Title: NCU00434 – Protein phosphatase 2C isoform beta in Neurospora crassa [Q7RXS5]

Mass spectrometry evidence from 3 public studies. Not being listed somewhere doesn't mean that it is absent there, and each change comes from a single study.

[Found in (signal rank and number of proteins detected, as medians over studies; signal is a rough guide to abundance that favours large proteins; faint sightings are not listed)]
- conidia — no. 1400 of 3600 (1 study)
- mycelium — no. 1500 of 3600 (1 study)
- cultured cells — no. 1500 of 3200 (2 studies, 1300 to 1700)